# Felis catus TPD52L2 TPD52 like 2

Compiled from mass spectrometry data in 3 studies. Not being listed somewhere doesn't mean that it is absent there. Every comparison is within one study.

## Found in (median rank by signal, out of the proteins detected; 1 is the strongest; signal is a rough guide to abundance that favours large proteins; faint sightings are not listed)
• connective tissue [#260 of 1800 (1 study)]
• skeletal muscle [#680 of 2100 (1 study)]
• renal cortex [#910 of 2600 (1 study)]
• renal medulla [#1000 of 2400 (1 study)]
• oocytes [#1400 of 3200 (1 study)]